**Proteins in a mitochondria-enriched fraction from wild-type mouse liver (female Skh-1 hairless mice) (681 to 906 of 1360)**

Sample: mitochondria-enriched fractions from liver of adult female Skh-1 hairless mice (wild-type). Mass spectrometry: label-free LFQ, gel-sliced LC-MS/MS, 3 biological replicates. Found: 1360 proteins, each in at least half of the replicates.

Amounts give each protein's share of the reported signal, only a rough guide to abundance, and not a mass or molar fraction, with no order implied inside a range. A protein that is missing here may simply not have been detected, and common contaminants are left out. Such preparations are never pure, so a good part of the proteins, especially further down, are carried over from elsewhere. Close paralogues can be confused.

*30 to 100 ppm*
  Alpha-1B-glycoprotein (A1bg) [Q19LI2]	known location: secreted
  ATP-binding cassette sub-family B member 6 (Abcb6) [Q9DC29]	known location: cell membrane and mitochondrion
  ATP-binding cassette sub-family C member 6 (Abcc6) [Q9R1S7]	known location: basolateral cell membrane and basal cell membrane
  ATP-citrate synthase (Acly) [Q91V92]	known location: cytoplasm and cytosol
  Peroxisomal acyl-coenzyme A oxidase 3 (Acox3) [Q9EPL9]	known location: peroxisome
  Lysophosphatidic acid phosphatase type 6 (Acp6) [Q8BP40]	known location: mitochondrion
  Actin-related protein 3 (Actr3) [Q99JY9]	known location: cytoplasm and cytoskeleton
  Adenosylhomocysteinase (Ahcy) [P50247]	known location: cytoplasm and melanosome
  Estradiol 17 beta-dehydrogenase 5 (Akr1c6) [P70694]
  CD166 antigen (Alcam) [Q61490]	known location: cell membrane and cell projection
  Annexin A6 (Anxa6) [P14824]	known location: cytoplasm and melanosome
  Apolipoprotein A-II (Apoa2) [P09813]	known location: secreted
  MICOS complex subunit Mic26 (Apoo) [Q9DCZ4]	known location: mitochondrion and endoplasmic reticulum
  Aquaporin-1 (Aqp1) [Q02013]	known location: cell membrane
  ADP-ribosylation factor-like protein 8B (Arl8b) [Q9CQW2]	known location: late endosome membrane and lysosome
  Aspartyl/asparaginyl beta-hydroxylase (Asph) [Q8BSY0]	known location: endoplasmic reticulum and sarcoplasmic reticulum membrane
  Atlastin-2 (Atl2) [Q6PA06]	known location: endoplasmic reticulum
  Atlastin-3 (Atl3) [Q91YH5]	known location: endoplasmic reticulum
  Endoplasmic reticulum transmembrane helix translocase (Atp13a1) [Q9EPE9]	known location: endoplasmic reticulum
  V-type proton ATPase subunit d 1 (Atp6v0d1) [P51863]	known location: membrane and lysosome
  Cholinesterase (Bche) [Q03311]	known location: secreted
  Carbonyl reductase [NADPH] 1 (Cbr1) [P48758]	known location: cytoplasm
  Cell division control protein 42 homolog (Cdc42) [P60766]	known location: cell membrane and midbody
  Ceramide synthase 2 (Cers2) [Q924Z4]	known location: endoplasmic reticulum
  Carboxylic ester hydrolase (Ces2g) [E9PV38]
  Complement factor H (Cfh) [P06909]	known location: secreted
  C-type lectin domain family 4 member F (Clec4f) [P70194]	known location: membrane
  ATP-dependent Clp protease proteolytic subunit, mitochondrial (Clpp) [O88696]	known location: mitochondrion
  Protein canopy homolog 2 (Cnpy2) [Q9QXT0]	known location: endoplasmic reticulum
  Cytochrome c oxidase assembly factor 3 homolog, mitochondrial (Coa3) [Q9D2R6]	known location: mitochondrion
  Cytochrome c oxidase subunit 7A2-like, mitochondrial (Cox7a2l) [Q61387]	known location: mitochondrion
  Cytochrome c oxidase subunit 7C, mitochondrial (Cox7c) [P17665]	known location: mitochondrion
  Ceruloplasmin (Cp) [Q61147]	known location: secreted
  Carnitine O-acetyltransferase (Crat) [P47934]	known location: endoplasmic reticulum and peroxisome
  Cathepsin F (Ctsf) [Q9R013]	known location: lysosome
  Procathepsin L (Ctsl) [P06797]	known location: lysosome and apical cell membrane
  Cathepsin S (Ctss) [O70370]	known location: lysosome and secreted
  Cytochrome P450 2B10 (Cyp2b10) [Q9WUD0]
  Cytochrome P450, family 2, subfamily c, polypeptide 65 (Cyp2c65) [Q148B1]
  Cytochrome P450 2D9 (Cyp2d9) [P11714]	known location: endoplasmic reticulum and microsome membrane
  Cytochrome P450 3A13 (Cyp3a13) [Q64464]	known location: endoplasmic reticulum and microsome membrane
  Cytochrome P450 3A25 (Cyp3a25) [O09158]	known location: endoplasmic reticulum and microsome membrane
  Leukotriene-B4 omega-hydroxylase 3 (Cyp4f14) [Q9EP75]	known location: endoplasmic reticulum and microsome membrane
  Cytochrome P450 4V2 (Cyp4v2) [Q9DBW0]	known location: endoplasmic reticulum
  Lanosterol 14-alpha demethylase (Cyp51a1) [Q8K0C4]	known location: endoplasmic reticulum and microsome membrane
  7-alpha-hydroxycholest-4-en-3-one 12-alpha-hydroxylase (Cyp8b1) [O88962]	known location: endoplasmic reticulum and microsome membrane
  Dolichyl-diphosphooligosaccharide--protein glycosyltransferase subunit DAD1 (Dad1) [P61804]	known location: endoplasmic reticulum
  Acyl-CoA-binding protein (Dbi) [P31786]	known location: endoplasmic reticulum and Golgi
  Dephospho-CoA kinase domain-containing protein (Dcakd) [Q8BHC4]
  Dehydrogenase/reductase SDR family member 7B (Dhrs7b) [Q99J47]	known location: endoplasmic reticulum
  DnaJ homolog subfamily B member 11 (Dnajb11) [Q99KV1]	known location: endoplasmic reticulum
  Mitochondrial import inner membrane translocase subunit TIM14 (Dnajc19) [Q9CQV7]	known location: mitochondrion
  Dynamin-2 (Dnm2) [P39054]	known location: cytoplasm and cytoskeleton
  EH domain-containing protein 1 (Ehd1) [Q9WVK4]	known location: recycling endosome membrane and early endosome membrane
  Very long chain fatty acid elongase 5 (Elovl5) [Q8BHI7]	known location: endoplasmic reticulum and cell projection
  Alpha-enolase (Eno1) [P17182]	known location: cytoplasm and cell membrane
  Endoplasmic reticulum resident protein 29 (Erp29) [P57759]	known location: endoplasmic reticulum and melanosome
  Ezrin (Ezr) [P26040]	known location: apical cell membrane and cell projection
  Fatty acid-binding protein 5 (Fabp5) [Q05816]	known location: cytoplasm and nucleus
  FAS-associated factor 2 (Faf2) [Q3TDN2]	known location: cytoplasm and lipid droplet
  Protein FAM136A (Fam136a) [Q9CR98]
  Fructose-1,6-bisphosphatase 1 (Fbp1) [Q9QXD6]
  Peptidyl-prolyl cis-trans isomerase FKBP8 (Fkbp8) [O35465]	known location: mitochondrion
  N-acetylgalactosamine-6-sulfatase (Galns) [Q571E4]	known location: lysosome
  Beta-galactosidase (Glb1) [P23780]	known location: lysosome
  Golgi apparatus protein 1 (Glg1) [Q61543]	known location: cell membrane and Golgi
  Glyoxalase domain-containing protein 4 (Glod4) [Q9CPV4]	known location: mitochondrion
  Glycolipid transfer protein domain-containing protein 2 (Gltpd2) [Q8K0R6]
  Glutathione S-transferase (Gm3776) [Q6P8Q0]
  Guanine nucleotide-binding protein G(i) subunit alpha-2 (Gnai2) [P08752]	known location: cytoplasm and cytoskeleton
  N-acetylglucosamine-6-sulfatase (Gns) [Q8BFR4]	known location: lysosome
  Golgi autoantigen, golgin subfamily b, macrogolgin 1 (Golgb1) [E9QAH1]
  Golgi integral membrane protein 4 (Golim4) [Q8BXA1]	known location: Golgi and endosome membrane
  Glutathione reductase, mitochondrial (Gsr) [P47791]	known location: mitochondrion and cytoplasm
  Glutathione S-transferase P 1 (Gstp1) [P19157]	known location: cytoplasm and mitochondrion
  H-2 class I histocompatibility antigen, D-B alpha chain (H2-D1) [P01899]	known location: membrane
  H-2 class I histocompatibility antigen, Q10 alpha chain (H2-Q10) [P01898]	known location: membrane
  Very-long-chain (3R)-3-hydroxyacyl-CoA dehydratase 3 (Hacd3) [Q8K2C9]	known location: endoplasmic reticulum
  Haloacid dehalogenase-like hydrolase domain-containing 5 (Hdhd5) [Q91WM2]
  Beta-hexosaminidase subunit alpha (Hexa) [P29416]	known location: lysosome
  Haptoglobin (Hp) [Q61646]	known location: secreted
  4-hydroxyphenylpyruvate dioxygenase (Hpd) [P49429]	known location: cytoplasm and endoplasmic reticulum
  3-keto-steroid reductase/17-beta-hydroxysteroid dehydrogenase 7 (Hsd17b7) [O88736]	known location: endoplasmic reticulum
  3 beta-hydroxysteroid dehydrogenase type 7 (Hsd3b7) [Q9EQC1]	known location: endoplasmic reticulum
  Serine protease HTRA2, mitochondrial (Htra2) [Q9JIY5]	known location: mitochondrion
  Immunoglobulin kappa constant (Igkc) [P01837]
  Integrin beta-1 (Itgb1) [P09055]	known location: cell membrane and cell projection
  Iodotyrosine deiodinase 1 (Iyd) [Q9DCX8]	known location: cell membrane and cytoplasmic vesicle membrane
  Junction plakoglobin (Jup) [Q02257]	known location: cell junction and adherens junction
  Kininogen-1 (Kng1) [O08677]	known location: secreted and extracellular space
  Keratin, type I cytoskeletal 19 (Krt19) [P19001]
  Lysosome-associated membrane glycoprotein 1 (Lamp1) [P11438]	known location: lysosome and endosome membrane
  Galectin-3-binding protein (Lgals3bp) [Q07797]	known location: secreted and extracellular space
  Lanosterol synthase (Lss) [Q8BLN5]	known location: endoplasmic reticulum
  Lysophospholipase-like protein 1 (Lyplal1) [Q3UFF7]	known location: cytoplasm and cytosol
  Epididymis-specific alpha-mannosidase (Man2b2) [O54782]	known location: secreted
  Mesencephalic astrocyte-derived neurotrophic factor (Manf) [Q9CXI5]	known location: secreted and endoplasmic reticulum
  E3 ubiquitin-protein ligase MARCHF5 (Marchf5) [Q3KNM2]	known location: mitochondrion and endoplasmic reticulum
  S-adenosylmethionine synthase isoform type-1 (Mat1a) [Q91X83]
  Malonyl-CoA-acyl carrier protein transacylase, mitochondrial (Mcat) [Q8R3F5]	known location: mitochondrion
  Transport and Golgi organization protein 1 homolog (Mia3) [Q8BI84]	known location: endoplasmic reticulum
  MICOS complex subunit MIC13 (Micos13) [Q8R404]	known location: mitochondrion
  Protein MIX23 (Mix23) [Q8R3Q6]
  Methylmalonic aciduria type A homolog, mitochondrial (Mmaa) [Q8C7H1]	known location: mitochondrion and cytoplasm
  Corrinoid adenosyltransferase MMAB (Mmab) [Q9D273]	known location: mitochondrion
  Large ribosomal subunit protein uL15m (Mrpl15) [Q9CPR5]	known location: mitochondrion
  Large ribosomal subunit protein mL39 (Mrpl39) [Q9JKF7]	known location: mitochondrion
  Large ribosomal subunit protein mL45 (Mrpl45) [Q9D0Q7]	known location: mitochondrion
  Small ribosomal subunit protein mS27 (Mrps27) [Q8BK72]	known location: cytoplasm and mitochondrion
  Small ribosomal subunit protein mS31 (Mrps31) [Q61733]	known location: mitochondrion
  Small ribosomal subunit protein mS34 (Mrps34) [Q9JIK9]	known location: mitochondrion
  Moesin (Msn) [P26041]	known location: cell membrane and cytoplasm
  Cytochrome c oxidase subunit 3 (mt-Co3) [P00416]	known location: mitochondrion
  Protein LYRIC (Mtdh) [Q80WJ7]	known location: endoplasmic reticulum and nucleus
  Mitochondrial fission process protein 1 (Mtfp1) [Q9CRB8]	known location: mitochondrion
  Metaxin-2 (Mtx2) [O88441]	known location: mitochondrion
  Murinoglobulin-2 (Mug2) [P28666]	known location: secreted
  Myosin light polypeptide 6 (Myl6) [Q60605]
  Unconventional myosin-Ib (Myo1b) [P46735]
  Alpha-soluble NSF attachment protein (Napa) [Q9DB05]	known location: cell membrane
  N-acetyltransferase family 8 member 2 (Nat8f2) [Q8CHQ9]	known location: membrane
  NADH dehydrogenase [ubiquinone] iron-sulfur protein 6, mitochondrial (Ndufs6) [P52503]	known location: mitochondrion
  NADH dehydrogenase [ubiquinone] flavoprotein 3, mitochondrial (Ndufv3) [Q3U422]
  Na(+)/H(+) exchange regulatory cofactor NHE-RF1 (Nherf1) [P70441]	known location: cytoplasm and apical cell membrane
  NLR family member X1 (Nlrx1) [Q3TL44]	known location: mitochondrion
  NPC intracellular cholesterol transporter 1 (Npc1) [O35604]	known location: late endosome membrane and lysosome
  Sterol-4-alpha-carboxylate 3-dehydrogenase, decarboxylating (Nsdhl) [Q9R1J0]	known location: endoplasmic reticulum and lipid droplet
  Vesicle-fusing ATPase (Nsf) [P46460]	known location: cytoplasm
  Nucleobindin-1 (Nucb1) [Q02819]	known location: Golgi and cytoplasm
  OCIA domain-containing protein 2 (Ociad2) [Q9D8W7]	known location: endosome and mitochondrion
  Proliferation-associated protein 2G4 (Pa2g4) [P50580]	known location: cytoplasm and nucleus
  Platelet-activating factor acetylhydrolase 2, cytoplasmic (Pafah2) [Q8VDG7]	known location: cytoplasm and membrane
  Parkinson disease protein 7 homolog (Park7) [Q99LX0]	known location: cell membrane and cytoplasm
  Phenazine biosynthesis-like domain-containing protein 1 (Pbld1) [Q9DCG6]
  Prenylcysteine oxidase 1 (Pcyox1) [Q9CQF9]	known location: lysosome
  Pyruvate dehydrogenase protein X component, mitochondrial (Pdhx) [Q8BKZ9]	known location: mitochondrion
  [Pyruvate dehydrogenase (acetyl-transferring)] kinase isozyme 2, mitochondrial (Pdk2) [Q9JK42]	known location: mitochondrion
  Peroxisomal membrane protein PEX14 (Pex14) [Q9R0A0]	known location: peroxisome
  Peroxisomal membrane protein PEX16 (Pex16) [Q91XC9]	known location: peroxisome
  Peroxisomal biogenesis factor 3 (Pex3) [Q9QXY9]	known location: peroxisome
  Profilin-1 (Pfn1) [P62962]	known location: cytoplasm and cytoskeleton
  Membrane-associated progesterone receptor component 2 (Pgrmc2) [Q80UU9]	known location: membrane and nucleus
  Polymeric immunoglobulin receptor (Pigr) [O70570]	known location: cell membrane and secreted
  Putative phospholipase B-like 2 (Plbd2) [Q3TCN2]	known location: lysosome
  5'-3' exonuclease PLD3 (Pld3) [O35405]	known location: endoplasmic reticulum and lysosome
  Serum paraoxonase/arylesterase 2 (Pon2) [Q62086]	known location: membrane
  Serum paraoxonase/lactonase 3 (Pon3) [Q62087]	known location: secreted and extracellular space
  Guanine nucleotide-exchange factor SEC12 (Preb) [Q9WUQ2]	known location: endoplasmic reticulum and nucleus
  Peroxiredoxin-like 2A (Prxl2a) [Q9CYH2]	known location: cytoplasm and secreted
  UPF0598 protein C8orf82 homolog (Q8VE95)
  Ras-related protein Rab-11B (Rab11b) [P46638]	known location: recycling endosome membrane and cytoplasmic vesicle
  Ras-related protein Rab-1B (Rab1b) [Q9D1G1]	known location: cytoplasm and membrane
  Ras-related protein Rab-2A (Rab2a) [P53994]	known location: endoplasmic reticulum and melanosome
  Ras-related protein Rab-5C (Rab5c) [P35278]	known location: cell membrane and early endosome membrane
  Ras-related protein Rab-6A (Rab6a/Rab6b) [P35279]	known location: Golgi and cytoplasmic vesicle
  Ras-related protein Rab-8A (Rab8a) [P55258]	known location: cell membrane and Golgi
  Ras-related protein Rab-9A (Rab9a) [Q9R0M6]	known location: cell membrane and endoplasmic reticulum
  Retinol-binding protein 4 (Rbp4) [Q00724]	known location: secreted
  Retinol dehydrogenase 14 (Rdh14) [Q9ERI6]
  Cis-retinol/3alpha hydroxysterol short-chain dehydrogenase-like protein (Rdh16f2) [Q8K3M1]
  Radixin (Rdx) [P26043]	known location: cell membrane and cytoplasm
  Transforming protein RhoA (Rhoa) [Q9QUI0]	known location: cell membrane and cytoplasm
  Mitochondrial Rho GTPase 1 (Rhot1) [Q8BG51]	known location: mitochondrion
  Mitochondrial Rho GTPase 2 (Rhot2) [Q8JZN7]	known location: mitochondrion
  Ribonuclease T2-B (Rnaset2b/Rnaset2a) [C0HKG6]	known location: secreted and lysosome
  Large ribosomal subunit protein eL28 (Rpl28) [P41105]	known location: cytoplasm
  Large ribosomal subunit protein eL29 (Rpl29) [P47915]	known location: cytoplasm
  Large ribosomal subunit protein eL32 (Rpl32) [P62911]	known location: cytoplasm
  Large ribosomal subunit protein eL34 (Rpl34) [Q9D1R9]	known location: cytoplasm and cytosol
  Large ribosomal subunit protein eL36 (Rpl36) [P47964]	known location: cytoplasm and cytosol
  Small ribosomal subunit protein uS13 (Rps18) [P62270]	known location: cytoplasm
  Small ribosomal subunit protein eS19 (Rps19) [Q9CZX8]	known location: cytoplasm and nucleus
  Small ribosomal subunit protein eS8 (Rps8) [P62242]	known location: cytoplasm and membrane
  Protein SCO1 homolog, mitochondrial (Sco1) [Q5SUC9]	known location: mitochondrion
  Signal peptidase complex catalytic subunit SEC11A (Sec11a) [Q9R0P6]	known location: endoplasmic reticulum
  SEC14-like protein 4 (Sec14l4) [Q8R0F9]
  Vesicle-trafficking protein SEC22b (Sec22b) [O08547]	known location: endoplasmic reticulum and Golgi
  Methanethiol oxidase (Selenbp1/Selenbp2) [P17563]	known location: nucleus and cytoplasm
  Septin-7 (Septin7) [O55131]	known location: cytoplasm and chromosome
  Alpha-1-antitrypsin 1-2 (Serpina1b) [P22599]	known location: secreted
  Sideroflexin-2 (Sfxn2) [Q925N2]	known location: mitochondrion
  Sideroflexin-3 (Sfxn3) [Q91V61]	known location: mitochondrion
  Sphingosine-1-phosphate lyase 1 (Sgpl1) [Q8R0X7]	known location: endoplasmic reticulum
  NAD-dependent protein deacetylase sirtuin-3 (Sirt3) [Q8R104]	known location: mitochondrion and cytoplasm
  NAD-dependent protein deacylase sirtuin-5, mitochondrial (Sirt5) [Q8K2C6]	known location: mitochondrion and cytoplasm
  Mitochondrial 2-oxodicarboxylate carrier (Slc25a21) [Q8BZ09]	known location: mitochondrion
  ADP/ATP translocase 1 (Slc25a4) [P48962]	known location: mitochondrion and membrane
  Sulfate anion transporter 1 (Slc26a1) [P58735]	known location: cell membrane and basolateral cell membrane
  Solute carrier family 2, facilitated glucose transporter member 2 (Slc2a2) [P14246]	known location: cell membrane
  UDP-N-acetylglucosamine transporter (Slc35a3) [E9Q3V2]
  SRA stem-loop-interacting RNA-binding protein, mitochondrial (Slirp) [Q9D8T7]	known location: mitochondrion and nucleus
  Sterol O-acyltransferase 2 (Soat2) [O88908]	known location: endoplasmic reticulum
  Signal peptidase complex subunit 2 (Spcs2) [Q9CYN2]	known location: endoplasmic reticulum
  Sepiapterin reductase (Spr) [Q64105]	known location: cytoplasm
  Spectrin beta chain (Sptbn2) [Q68FG2]
  Signal recognition particle receptor subunit alpha (Srpra) [Q9DBG7]	known location: endoplasmic reticulum
  Signal recognition particle receptor subunit beta (Srprb) [P47758]	known location: endoplasmic reticulum
  Single-stranded DNA-binding protein, mitochondrial (Ssbp1) [Q9CYR0]	known location: mitochondrion
  Translocon-associated protein subunit gamma (Ssr3) [Q9DCF9]	known location: endoplasmic reticulum
  Steryl-sulfatase (Sts) [P50427]	known location: microsome membrane and endoplasmic reticulum
  Dolichyl-diphosphooligosaccharide--protein glycosyltransferase subunit STT3B (Stt3b) [Q3TDQ1]	known location: endoplasmic reticulum
  Surfeit locus protein 4 (Surf4) [Q64310]	known location: endoplasmic reticulum and Golgi
  Synaptojanin-2-binding protein (Synj2bp) [Q9D6K5]	known location: mitochondrion and cytoplasm
  Translational activator of cytochrome c oxidase 1 (Taco1) [Q8K0Z7]	known location: mitochondrion
  V-type proton ATPase subunit a (Tcirg1) [Q9JHF5]
  Mitochondrial import inner membrane translocase subunit Tim13 (Timm13) [P62075]	known location: mitochondrion
  Mitochondrial import inner membrane translocase subunit Tim17-B (Timm17b) [Q9Z0V7]	known location: mitochondrion
  Mitochondrial import inner membrane translocase subunit Tim23 (Timm23) [Q9WTQ8]	known location: mitochondrion
  Mitochondrial import inner membrane translocase subunit Tim8 A (Timm8a1) [Q9WVA2]	known location: mitochondrion
  Delta(14)-sterol reductase TM7SF2 (Tm7sf2) [Q71KT5]	known location: endoplasmic reticulum and microsome membrane
  Transmembrane 9 superfamily member 4 (Tm9sf4) [Q8BH24]	known location: membrane and Golgi
  Calcium load-activated calcium channel (Tmco1) [Q921L3]	known location: endoplasmic reticulum and Golgi
  Transmembrane emp24 domain-containing protein 4 (Tmed4) [Q8R1V4]	known location: endoplasmic reticulum
  Transmembrane protein 126A (Tmem126a) [Q9D8Y1]	known location: mitochondrion
  Transmembrane protein 214 (Tmem214) [Q8BM55]	known location: endoplasmic reticulum
  Transmembrane protein 33 (Tmem33) [Q9CR67]	known location: endoplasmic reticulum and melanosome
  Mitochondrial import receptor subunit TOM40 homolog (Tomm40) [Q9QYA2]	known location: mitochondrion
  Triosephosphate isomerase (Tpi1) [P17751]	known location: cytoplasm
  TraB domain-containing protein (Trabd) [Q99JY4]
  Tripartite motif-containing protein 14 (Trim14) [Q8BVW3]	known location: mitochondrion and cytoplasmic vesicle
  Tubulin beta-4B chain (Tubb4b) [P68372]	known location: cytoplasm and cytoskeleton
  Thioredoxin, mitochondrial (Txn2) [P97493]	known location: mitochondrion
  Peroxisomal leader peptide-processing protease (Tysnd1) [Q9DBA6]	known location: peroxisome
  UDP-glucuronosyltransferase (Ugt1a6b) [K9J7B2]
  Cytochrome b-c1 complex subunit 6, mitochondrial (Uqcrh) [P99028]	known location: mitochondrion
  Tyrosine--tRNA ligase, mitochondrial (Yars2) [Q8BYL4]	known location: mitochondrion